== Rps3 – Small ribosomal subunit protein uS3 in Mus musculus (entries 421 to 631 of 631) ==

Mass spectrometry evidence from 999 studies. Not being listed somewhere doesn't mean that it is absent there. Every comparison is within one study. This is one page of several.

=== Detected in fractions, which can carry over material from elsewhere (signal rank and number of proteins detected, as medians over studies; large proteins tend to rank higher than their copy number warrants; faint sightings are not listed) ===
• Engelbreth-Holm-Swarm sarcoma, extracellular matrix — no. 83 of 1600 (1 study)
• bronchoalveolar lavage fluid, extracellular vesicles — no. 38 of 330 (1 study)
• embryonic stem cells, mitotic chromosomes — no. 120 of 3100 (1 study)
• E0771 LM2 cells, plasma membrane — no. 130 of 3300 (1 study)
• gonadal white adipocytes, culture medium — no. 180 of 6900 (1 study)
• bone marrow-derived dendritic cells, phagosomes — no. 110 of 2300 (1 study)
• embryonic fibroblasts, cytoplasm — no. 100 of 2000 (1 study)
• liver, nuclear extract — no. 180 of 6500 (1 study)
• C2C12 cells, nucleus — no. 170 of 5800 (1 study)
• pluripotent stem cells, chromatin — no. 180 of 5600 (1 study)
• bone marrow, membranes — no. 220 of 8500 (1 study)
• retina photoreceptor segments, photoreceptor segments — no. 130 of 3000 (1 study)
• brain, nucleus — no. 140 of 3100 (1 study)
• liver, extracellular vesicles — no. 94 of 1400 (1 study)
• SCLC cells, extracellular vesicles — no. 130 of 2300 (1 study)
• RAW264.7 osteoclast-like cells, extracellular vesicles — no. 65 of 610 (1 study)
• retina, membranes — no. 140 of 2600 (2 studies, 110 to 160)
• heart left ventricle, soluble fraction — no. 160 of 3800 (1 study)
• placenta, extracellular vesicles — no. 94 of 1200 (1 study)
• liver, nucleus — no. 140 of 2800 (1 study)
• liver, pericentric heterochromatin — no. 130 of 2100 (1 study)
• splenic dendritic cells, plasma membrane — no. 120 of 1400 (1 study)
• liver, membranes — no. 190 of 3500 (1 study)
• brown adipocytes, mitochondria — no. 180 of 3200 (1 study)
• C2C12 myotubes, culture medium — no. 110 of 1200 (1 study)
• bone marrow c-Kit+ cells, culture medium — no. 100 of 1000 (1 study)
• adipocytes, extracellular vesicles — no. 140 of 1800 (1 study)
• cerebral cortex, cytosol — no. 300 of 8200 (1 study)
• retina outer nuclear layer, outer nuclear layer — no. 190 of 3200 (1 study)
• dermal microvascular endothelial cells, extracellular vesicles — no. 200 of 3300 (1 study)
• hepatic stellate cells, membranes — no. 210 of 3900 (1 study)
• cortical neuron soma, soma — no. 260 of 5800 (1 study)
• cortical cultures, culture medium — no. 170 of 2500 (1 study)
• RAW264.7 cells, culture medium — no. 92 of 680 (1 study)
• hepatocytes, culture medium — no. 130 of 1400 (1 study)
• spinal cord, insoluble fraction — no. 220 of 3800 (1 study)
• pachytene/diplotene/diakinesis spermatocytes, chromatin — no. 160 of 2000 (1 study)
• 4T1 cells, extracellular vesicles — no. 120 of 1100 (1 study)
• tail tendon, soluble fraction — no. 190 of 2600 (1 study)
• iKras PDAC cells, OOPS organic phase — no. 190 of 2600 (1 study)
• 9091 pancreatic cancer cells, culture medium — no. 200 of 2700 (1 study)
• brain endothelial cells, culture medium — no. 170 of 2000 (1 study)
• liver, post-nuclear supernatant — no. 240 of 3800 (1 study)
• MIN6 cells, extracellular vesicles — no. 130 of 1100 (1 study)
• brain endothelial cells, extracellular vesicles — no. 280 of 4900 (1 study)
• epiblast stem cells, chromatin — no. 250 of 4000 (1 study)
• leptotene/zygotene spermatocytes, chromatin — no. 160 of 1700 (1 study)
• bone marrow-derived macrophages, culture medium — no. 140 of 1200 (1 study)
• 8661 pancreatic cancer cells, culture medium — no. 210 of 2600 (1 study)
• astrocytes, culture medium — no. 240 of 3400 (1 study)
• GT1-7 cells, light organelle pellet — no. 250 of 3500 (1 study)
• inferior colliculus, synaptosome-enriched P2 fraction — no. 290 of 4700 (1 study)
• T-cell blasts, T-cell immunological synaptosomes — no. 240 of 3300 (1 study)
• cytotoxic T cells, extracellular vesicles — no. 140 of 1100 (2 studies, 66 to 210)
• skeletal muscle, insoluble fraction — no. 180 of 1800 (1 study)
• MC38 cells, culture medium — no. 180 of 1800 (1 study)
• hippocampus, cytosol — no. 380 of 7800 (1 study)
• cortical cultures, culture medium (Mus musculus with Human alphaherpesvirus 1) — no. 220 of 2600 (1 study)
• lung, nuclear extract — no. 370 of 7400 (1 study)
• primary hepatocytes, culture medium — no. 230 of 2900 (1 study)
• kidney, nuclear extract — no. 370 of 7200 (1 study)
• cytotoxic T cells, culture medium — no. 140 of 1000 (1 study)
• lung, extracellular vesicles — no. 230 of 2600 (1 study)
• B16-F10 cells, protein aggregates — no. 170 of 1400 (1 study)
• iKras PDAC cells, RNA-bound proteins (OOPS interface) — no. 220 of 2200 (1 study)
• 4T1 cells, big extracellular vesicles — no. 120 of 620 (1 study)
• bone marrow neutrophils, neutrophil extracellular traps (Mus musculus with SFTS virus) — no. 310 of 4200 (1 study)
• GT1-7 cells, mitochondria — no. 280 of 3400 (1 study)
• Neuro-2a cells, insoluble fraction — no. 140 of 800 (1 study)
• bone marrow neutrophils, neutrophil extracellular traps — no. 330 of 4600 (1 study)
• lens, membranes — no. 89 of 330 (1 study)
• RAW264.7 cells, phagosomes — no. 270 of 2800 (1 study)
• pancreatic ductal adenocarcinoma cells, integrin adhesion complexes — no. 100 of 420 (1 study)
• pancreatic cancer cell lines, culture medium — no. 130 of 650 (1 study)
• brown adipose tissue, mitochondria — no. 270 of 2700 (2 studies, 220 to 320)
• brain, synaptic vesicles — no. 300 of 3100 (1 study)
• tail tendon, high salt/SDS extract — no. 180 of 1100 (1 study)
• embryonic stem cells, nuclear extract — no. 320 of 3200 (2 studies, 160 to 470)
• 3T3-J2 fibroblasts, culture medium — no. 180 of 1100 (1 study)
• T cells, extracellular vesicles — no. 140 of 620 (1 study)
• intestinal organoids, mitochondria — no. 300 of 2700 (1 study)
• skeletal muscle, soluble fraction — no. 320 of 3100 (1 study)
• MH-S cells, extracellular vesicles — no. 380 of 4300 (1 study)
• hippocampus, autophagic vesicles — no. 260 of 1800 (1 study)
• brain, RNA-bound proteins (XRNAX) — no. 160 of 670 (1 study)
• fibroblasts, culture medium — no. 270 of 1900 (2 studies, 110 to 420)
• spleen, integral membranes — no. 290 of 2200 (1 study)
• gastrocnemius muscle, soluble fraction — no. 410 of 4300 (1 study)
• T-cell blasts, exosomes — no. 350 of 3100 (1 study)
• primary hepatocytes, insoluble fraction — no. 300 of 2200 (1 study)
• kidney, extracted fraction — no. 310 of 2300 (1 study)
• Tm1 cells, culture medium — no. 200 of 940 (1 study)
• hippocampus, P2 membrane fraction — no. 350 of 2900 (1 study)
• cerebral cortex, synaptic fraction — no. 270 of 1700 (1 study)
• reprogrammed hepatocytes, culture medium — no. 290 of 1700 (1 study)
• Melan-a cells, culture medium — no. 210 of 850 (1 study)
• heart, membranes — no. 460 of 3800 (2 studies, 370 to 540)
• embryonic stem cells, chromatin — no. 440 of 3500 (5 studies, 250 to 910)
• B16-F10 cells, extracellular vesicles — no. 290 of 1400 (2 studies, 230 to 340)
• pancreatic cancer cells, culture medium — no. 400 of 2800 (1 study)
• embryonic stem cells, cell surface — no. 240 of 1000 (1 study)
• hippocampus, synaptosomes — no. 550 of 4800 (5 studies, 170 to 1100)
• cerebral cortex, synaptosomes — no. 650 of 6400 (2 studies, 530 to 760)
• RAW264.7 cells, extracellular vesicles — no. 250 of 930 (1 study)
• cultured cancer cell lines, extracellular vesicles — no. 300 of 1400 (1 study)
• lung, soluble fraction — no. 390 of 1900 (1 study)
• cerebral cortex, synaptoneurosomes — no. 870 of 8600 (1 study)
• blood plasma, extracellular vesicles — no. 370 of 1500 (1 study)
• early differentiated embryonic stem cells, chromatin — no. 660 of 4200 (1 study)
• prostate dorsolateral lobe, extracellular matrix — no. 350 of 1200 (1 study)
• lung, insoluble fraction — no. 450 of 2000 (1 study)
• bone marrow-derived macrophages, phagosomes — no. 480 of 2100 (1 study)
• dental epithelium, nucleus — no. 470 of 2000 (1 study)
• urinary bladder, integral membranes — no. 460 of 1800 (1 study)
• cerebellum, synaptic membranes — no. 600 of 3000 (1 study)
• heart, mitochondria — no. 550 of 2000 (3 studies, 390 to 560)
• brain, membranes — no. 820 of 3900 (3 studies, 610 to 1000)
• forebrain excitatory neurons, nucleus — no. 620 of 2100 (1 study)
• striatum, synaptic membranes — no. 770 of 3000 (1 study)
• brain and spinal cord, myelin — no. 960 of 4400 (1 study)
• prefrontal cortex, synaptic membranes — no. 860 of 3100 (1 study)
• brain, synaptoneurosomes — no. 1000 of 4300 (1 study)
• striatum, synaptosomes — no. 1700 of 7800 (1 study)

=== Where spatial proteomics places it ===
• ribosome — kidney, liver, tibialis anterior muscle

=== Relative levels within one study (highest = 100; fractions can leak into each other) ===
• blastocyst 100, morula 43, germinal vesicle oocytes 18, metaphase II oocytes 15, down to 2-cell embryo 8
• liver 100, kidney 53, brain 39
• thymus 100, spleen 66, lung 19, kidney 11
• blastocyst 100, morula 57, 8-cell embryo 33, MII oocytes 23, down to late 2-cell embryo 14
• liver 100, kidney 51, brain 31
• bone marrow 100, spleen 79, liver 74, stomach 64, down to brain 26
• paw skin 100, dorsal root ganglion 91, dorsal spinal cord 28, sciatic nerve 27
• fractions of neural stem cells: cytosol 100, whole 60, nucleus 33
• fractions of 4T1 cells: 2800 g pellet 100, large extracellular vesicles 55, small extracellular vesicles 53, blebbisomes 20, down to motile vesicles 1

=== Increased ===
• 8-cell embryo vs 4-cell embryo — mouse oocytes and preimplantation embryos — 2.1× (n=3)
• angiotensin II infusion vs saline — aorta segments of adult male Apoe-/- mice — 1.9× (n=48)
• LPS + IL-4 stimulation vs naive — primary B cells from mouse lymph nodes, activated in culture — 2.4× (n=3)
• activated vs naive — primary B cells from mouse lymph nodes — 4× (n=3)
• LPS and IL-4 (24 h) vs naive — CD19+ B cells sorted from lymph nodes of adult C57BL/6 mice — 2.6× (n=3)
• anti-CD40 (40 h) vs naive — B cells purified from lymph nodes of adult C57BL/6 mice — 1.7× (n=3)
• anti-CD40 + IL-4 (40 h) vs naive — B cells purified from lymph nodes of adult C57BL/6 mice — 2× (n=3)
• anti-IgM (40 h) vs naive — B cells purified from lymph nodes of adult C57BL/6 mice — 2.8× (n=3)
• anti-IgM + anti-CD40 (40 h) vs naive — B cells purified from lymph nodes of adult C57BL/6 mice — 2.9× (n=3); this study has 2 more such comparisons
• blastocyst vs full-grown oocyte — blastocysts from C57BL/6J female x PWK/PhJ male mice, cultured in vitro from 8-cell embryos vs full-grown oocytes of C57BL/6J female mice — 4.1× (n=2)
• 24 h anti-CD3/CD28 activation vs resting, wild type — naive CD4 T cells sorted from lymph nodes of mice — 1.6× (n=3)
• NAE1 knockout vs wild type — activated CD8+ T cells from mice — 1.5× (n=4)
• DSS colitis day 80 vs healthy — decellularized extracellular matrix of colon from mice — 1.6× (n=5)
• Citrobacter rodentium infection (14 days) vs uninfected, in epithelial Dhps-deleted mice — isolated colonic epithelial cells of mice — 1.7× (n=3)
• C. rodentium-attached vs non-attached cells, wild-type infection at 6 dpi — EpCAM+ colonic epithelial cells sorted from distal colon of C57BL/6 mice — 1.6× (n=3)
• C. rodentium-attached vs non-attached cells, CRM12 infection at 6 dpi — EpCAM+ colonic epithelial cells sorted from distal colon of C57BL/6 mice — 1.5× (n=3)
• lysolecithin lesion at 7 dpi vs no injection — corpus callosum of mice — 1.7× (n=4)
• lysolecithin lesion at 14 dpi vs no injection — corpus callosum of mice — 1.5× (n=5)
• RAPIDASH eluate vs sucrose cushion pellet — ribosome-associated proteins enriched by RAPIDASH from mouse E14 embryonic stem cells vs ribosome-containing sucrose cushion pellet from mouse E14 embryonic stem cells — 1.3× (n=3)
• medium from Atg7 knockout adipocytes vs medium from wild type adipocytes, both on high-fat diet — medium conditioned for 24 h by gonadal white adipose tissue adipocytes from high-fat-diet-fed mice — 1.8× (n=4)
• wild-type Citrobacter rodentium infection vs uninfected — intestinal epithelial cells isolated from the colon of mice — 1.4× (n=2)
• DEN-induced tumor vs nontumor tissue of DEN-treated mice — mitochondria isolated from liver of adult C3H/HeJ mice — 1.5× (n=9)
• morula vs 8-cell embryo — mouse oocytes and pre-implantation embryos, zona pellucida removed — 3.6× (n=2)
• morula vs 8-cell embryo — mouse oocytes and preimplantation embryos — 1.7× (n=3)
• 24 h activation with anti-CD3/CD28 vs resting, young mice — naive CD4+ T cells purified from spleens of mice — 2.1× (n=3)
• cycloheximide vs control — mouse NIH/3T3 fibroblasts — 1.7× (n=4)
• 24 h 2D culture of primary hepatocytes vs whole liver — primary hepatocytes isolated from liver of adult male C57BL/6NTac mice and 2D-cultured vs liver of adult male C57BL/6NTac mice — 2.5× (n=8)
• IFN-γ activation vs resting — phagosomes isolated from RAW264.7 mouse macrophages — 1.6× (n=3)
• Pkp2 conditional knockout vs control — right ventricle of mice — 1.3× (n=5)
• glutamatergic neuron-specific Fbxo7 knockout vs wild type — synaptic membrane fraction from striatum of mice — 1.8× (n=3)

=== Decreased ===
• trametinib plus nintedanib (3 days) vs untreated — secreted proteins in concentrated culture supernatant of mouse 9091 pancreatic cancer cells — 1.7× (n=3)
• trametinib plus nintedanib (7 days) vs untreated — secreted proteins in concentrated culture supernatant of mouse 9091 pancreatic cancer cells — 1.8× (n=3)
• MYCi361 vs untreated, both activated — primary B cells from mouse lymph nodes — 1.5× (n=3)
• M1 polarisation vs M0, wild-type macrophages — conditioned medium (secretome) of cultured wild-type mouse bone marrow-derived macrophages — 1.7× (n=4)
• 4 weeks vs 1 week of age — brain of C57BL/6J mice — 2× (n=9)
• 3 months vs 1 month old, wild type — crude synaptic vesicle fraction from brains of mice — 1.6× (n=3)
• 12 weeks high-fat diet vs chow diet, in wild type — brown adipose tissue of mice — 1.4× (n=4)
• ZNG1 mutant vs wild type, both with Beng50 — cultured mouse cells with mutant ZNG1 vs cultured mouse cells with wild-type ZNG1 — 1.9× (n=4)
• 2i + LIF medium vs serum + LIF medium — chromatin purified by SPACE from 46C mouse embryonic stem cells — 1.6× (n=2)
• Ssbp1 knockout vs control — ultrapure mitochondria isolated from hearts of 17-week-old mice — 1.5× (n=5)
• day 4 neutrophils vs day 0 progenitors, control cells — neutrophils differentiated from mouse Hoxb8 cells for 4 days vs mouse Hoxb8 cell-derived progenitors, before differentiation — 1.9× (n=3)
• postnatal day 30 vs postnatal day 1, wild type — whole lenses of postnatal day 30 C57BL/6J mice vs whole lenses of postnatal day 1 C57BL/6J mice — 1.4× (n=3)
• Western diet with sugar water vs low-fat control diet — liver of adult male B6129SF1/J mice — 2.9× (n=10)
• day 21 vs day 7 of osteogenic differentiation — matrix vesicles isolated from extracellular matrix of MC3T3-E1 mouse osteoblast cultures — 1.6× (n=3)
• lean-mouse adipocyte EVs (ultracentrifugation) vs vehicle — SILAC heavy-labelled mouse MIN6 insulinoma cells — 1.5× (n=4)
• 14-week-old vs 4-week-old females — sciatic nerve of C57BL/6J mice — 1.5× (n=3)
• old vs young — back skin of mice — 1.6× (n=4)

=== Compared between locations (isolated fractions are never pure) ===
• MoVes vs small EVs — extracellular vesicles from mouse 4T1 breast cancer cells — 30× lower (n=3)
• MoVes vs large EVs — extracellular vesicles from mouse 4T1 breast cancer cells — 41× lower (n=3)
• brain capillary fraction vs whole brain lysate — Mus musculus — 1.7× higher (n=4)
• isolated brain endothelial cells vs full brain tissue — Mus musculus — 1.8× higher (n=4)
• dorsal spinal cord vs dorsal root ganglia — Mus musculus — 3.2× lower (n=6)
• kidney vs brain — Mus musculus — 1.3× higher (n=2)
• kidney vs brain — Mus musculus — 1.6× higher (n=2)
• kidney vs liver, ZT4 — Mus musculus nuclear extract — 2× lower (n=3)
• kidney vs liver, ZT7 — Mus musculus nuclear extract — 4.1× lower (n=3)
• liver vs brain — Mus musculus — 2.6× higher (n=2)
• liver vs brain — Mus musculus — 3.2× higher (n=2)
• lung vs kidney — Mus musculus — 1.6× higher (n=3)
• lung vs liver, ZT7 — Mus musculus nuclear extract — 5.4× lower (n=3)
• nucleus vs whole cell input — mouse neural stem cells — 1.8× lower (n=4)
• nucleus vs cytosol — mouse neural stem cells — 3.1× lower (n=4)
• outer nuclear layer vs photoreceptor segments, in control mice — Mus musculus — 1.6× lower (n=6)
• type IIx vs type I fibers — myosin-heavy-chain-immunolabeled, laser-microdissected skeletal muscle fibers from soleus and tibialis anterior of wild-type mice — 1.7× lower (n=13)
• epithelial cell-enriched fraction vs whole jejunum tissue — Mus musculus — 1.6× lower (n=9)
• TIS vs parental cell lysate — Mus musculus T-cell blasts — 2.9× lower (n=3)
• exosomes vs parental cell lysate — Mus musculus T-cell blasts — 3.3× lower (n=3)
• exosomes vs parental cell lysate — Mus musculus T-cell blasts — 1.8× lower (n=3)

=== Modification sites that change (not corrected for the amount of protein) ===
• T220 phosphorylation (P62908): p38a deletion (4-hydroxytamoxifen) vs ethanol vehicle — mouse mammary tumour cells with a conditional p38a (Mapk14) allele, SILAC-labelled cultures, phosphopeptide-enriched — 3.4× higher (n=7)
• T221 phosphorylation (P62908): pilocarpine-induced status epilepticus vs mock treatment, both 4 h after, diazepam given to both — hippocampus of adult male C57BL/6N mice — 1.6× higher (n=4)
• T221 phosphorylation (P62908): pilocarpine-induced status epilepticus vs mock treatment, both 24 h after, diazepam given to both — hippocampus of adult male C57BL/6N mice — 1.8× higher (n=4)
• T221 phosphorylation (P62908): 32 °C vs 37 °C, both in 350 mOsm/l medium — quiescent primary lung fibroblasts from mice, grown to confluence in culture — 2× lower (n=2)
• T221 phosphorylation (P62908): p38a deletion (4-hydroxytamoxifen) vs ethanol vehicle — mouse mammary tumour cells with a conditional p38a (Mapk14) allele, SILAC-labelled cultures, phosphopeptide-enriched — 3.4× higher (n=7)
• T242 phosphorylation (P62908): ruxolitinib and EPO vs EPO alone, wild-type JAK2 — mouse Ba/F3 pro-B cells expressing JAK2 — 3.2× lower (n=4)
• T242 phosphorylation (P23396): 4OHT induction of cRAF-ErT2 (2 h) vs non-induced, both with DMSO — Erk1-knockout, Erk2-null mouse embryonic stem cells expressing analogue-sensitive Erk2 Q103A and inducible cRAF-ErT2 — 2× higher (n=3)
• T242 phosphorylation (P23396): 1-NM-PP1 vs DMSO pretreatment, both with 4OHT induction — Erk1-knockout, Erk2-null mouse embryonic stem cells expressing analogue-sensitive Erk2 Q103A and inducible cRAF-ErT2 — 1.7× lower (n=3)
• Y166 phosphotyrosine (P62908): Fgfr2 lacking exon 18 vs full-length Fgfr2 — mouse NMuMG mammary epithelial cells stably expressing the indicated construct — 2.6× higher (n=3)